# Central carbon metabolites and nucleotides in untreated human HTR-8/SVneo trophoblast cells

HTR-8/SVneo is a human first-trimester trophoblast line immortalized with SV40 large T antigen and is used as a model of placental extravillous trophoblasts. These untreated cells served as the 6-hour control in a study of DCVC, a toxic metabolite of the solvent trichloroethylene. A targeted panel of glycolytic, pentose phosphate, TCA cycle and nucleotide metabolites was quantified against standards.

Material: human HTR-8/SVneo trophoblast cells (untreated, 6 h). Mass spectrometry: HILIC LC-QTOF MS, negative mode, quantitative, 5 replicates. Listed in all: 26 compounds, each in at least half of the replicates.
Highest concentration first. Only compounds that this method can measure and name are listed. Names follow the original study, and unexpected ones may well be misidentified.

1. ATP
2. Lactic acid
3. Succinic acid
4. Citric acid or Isocitric acid
5. GTP
6. Malic acid
7. Glyceraldehyde 3-phosphate
8. 2-Phosphoglyceric acid or 3-Phosphoglyceric acid
9. Erythrose 4-phosphate
10. Fructose 1,6-bisphosphate
11. ADP
12. Fructose 6-phosphate or Glucose 6-phosphate
13. NADH
14. NAD+
15. Glycerol 3-phosphate
16. 6-Phosphogluconic acid
17. Ribose 5-phosphate or Xylulose 5-phosphate
18. AMP
19. GDP
20. Sedoheptulose 7-phosphate
21. Phosphoenolpyruvic acid
22. GMP
23. NADPH
24. NADP+
25. FAD
26. Acetyl-CoA

ATP is the most abundant metabolite measured, followed by lactate and the TCA cycle acids succinate and citrate, which fits a proliferating cell line with active glycolysis. Reduced and oxidized NADP, FAD and acetyl-CoA are at the bottom of the ranking.